# Metabolite changes in lung fibroblasts from bleomycin-treated versus saline-treated wild-type mice

Wild-type mice were given bleomycin, a DNA-damaging drug commonly used to induce lung injury and fibrosis, or saline as a control, and lung fibroblasts were then isolated. Extracts were measured with a targeted panel of glycolytic, pentose phosphate, TCA cycle, adenine nucleotide and NAD(P) metabolites.

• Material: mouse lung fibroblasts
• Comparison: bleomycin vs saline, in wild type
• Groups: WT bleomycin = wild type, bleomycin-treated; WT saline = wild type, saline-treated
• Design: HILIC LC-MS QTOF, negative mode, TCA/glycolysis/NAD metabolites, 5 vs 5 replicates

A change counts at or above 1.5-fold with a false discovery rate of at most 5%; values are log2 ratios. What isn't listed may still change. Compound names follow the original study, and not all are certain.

Of 20 compounds compared, 1 was higher and none lower in “WT bleomycin” than in “WT saline”.

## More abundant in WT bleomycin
• 6-Phosphogluconic acid	+0.7, q=0.05

6-Phosphogluconate, an intermediate of the oxidative pentose phosphate pathway, is higher, though only modestly (1.6x). The two oxidative steps of this pathway generate NADPH.